**LOC100729272 – 40S ribosomal protein S4 in Cavia porcellus**

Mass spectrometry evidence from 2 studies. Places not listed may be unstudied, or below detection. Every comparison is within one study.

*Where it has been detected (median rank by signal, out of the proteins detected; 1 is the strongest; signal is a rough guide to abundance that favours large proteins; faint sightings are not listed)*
retina  rank 250 of 6600 (1 study)
sclera  rank 3600 of 6100 (1 study)
choroid  rank 4200 of 6700 (1 study)

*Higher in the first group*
left ventricle free wall of guinea pig hearts; aortic constriction plus isoproterenol heart failure vs sham control: 1.4× (n=4)